Title: Saccharomyces cerevisiae MGR3 Mitochondrial inner membrane i-AAA protease supercomplex subunit MGR3

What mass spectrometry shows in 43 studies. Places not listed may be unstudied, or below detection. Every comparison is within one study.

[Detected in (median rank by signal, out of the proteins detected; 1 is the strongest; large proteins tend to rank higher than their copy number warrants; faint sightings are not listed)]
- meiotic cells	no. 1200 of 2600 (1 study)
- cultured cells	no. 1900 of 3700 (33 studies, middle half 1600 to 2300)

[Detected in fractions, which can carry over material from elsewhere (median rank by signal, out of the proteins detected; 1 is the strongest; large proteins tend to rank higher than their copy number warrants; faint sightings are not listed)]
- cultured cells, ER membranes, Elo3 immunoisolation	no. 520 of 2100 (1 study)
- cultured cells, mitochondria	no. 580 of 2600 (5 studies, 290 to 900)
- cultured cells, ER membranes, Rtn1 immunoisolation	no. 560 of 2300 (1 study)
- cultured cells, vacuolar membrane	no. 730 of 2600 (1 study)
- cultured cells, nucleus	no. 970 of 3400 (2 studies, 940 to 1000)

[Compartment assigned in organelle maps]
- mitochondrion	yeast cells

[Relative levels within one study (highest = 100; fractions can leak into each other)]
- fractions of cultured cells: 3,000 g pellet 100, 1,000 g pellet 82, 6,000 g pellet 32

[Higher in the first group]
- wild-type Saccharomyces cerevisiae cells grown in SCD medium; tunicamycin (4 h) vs untreated: 1.6× (n=4)

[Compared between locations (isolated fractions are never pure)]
- Saccharomyces cerevisiae cells expressing Elo3 bait grown in SCD complete medium; Elo3-isolated ER membranes vs whole cell lysate: 3.7× higher (n=3)
- Saccharomyces cerevisiae cells expressing Rtn1 bait grown in SCD complete medium; Rtn1-isolated ER membranes vs whole cell lysate: 3.6× higher (n=3)